Caenorhabditis elegans Probable glutathione S-transferase 5 (gst-5)

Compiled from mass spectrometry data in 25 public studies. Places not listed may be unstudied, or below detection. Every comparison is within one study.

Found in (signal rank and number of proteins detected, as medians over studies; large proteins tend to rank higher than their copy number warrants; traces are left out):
- dauer larva [#300 of 3100 (1 study)]
- larva [#450 of 3300 (1 study)]
- young adult [#580 of 4900 (3 studies, 310 to 1500)]
- whole body [#750 of 4900 (8 studies, middle half 510 to 870)]
- whole animal [#820 of 4300 (3 studies, 650 to 1400)]
- L4 larva [#880 of 3800 (2 studies, 700 to 1100)]
- gravid adult [#1000 of 3400 (1 study)]
- whole organism [#1400 of 3800 (5 studies, 1200 to 2200)]
- adult worm [#1100 of 2100 (1 study)]
- gonad [#1400 of 2500 (1 study)]

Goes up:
- daf-2(e1370) vs wild type, both at day 15 of adulthood [whole adult C. elegans worms]: 1.7x (n=4)
- Pseudomonas aeruginosa PA14 infection vs E. coli OP50 in wild-type worms [whole adult Caenorhabditis elegans wild-type N2 worms]: 2.5x (n=5)
- Pseudomonas aeruginosa PA14 infection vs E. coli OP50 in npr-8 mutant worms [whole adult Caenorhabditis elegans npr-8 mutant worms]: 3.6x (n=5)

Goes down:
- L3 larvae (exiting dauer) vs dauer larvae [whole daf-2(e1370) mutant Caenorhabditis elegans larvae]: 1.8x (n=3)
- day 6 vs day 0, wild type [insoluble protein aggregates from Caenorhabditis elegans]: 4.2x (n=3)
- day 5 vs day 1 of adulthood, wild type [whole adult C. elegans worms]: 1.9x (n=4)
- day 15 vs day 1 of adulthood, wild type [whole adult C. elegans worms]: 2.2x (n=4)

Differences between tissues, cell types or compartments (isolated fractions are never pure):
- gonad vs intestine, single-worm tissue [Caenorhabditis elegans]: 3.5x higher (n=6)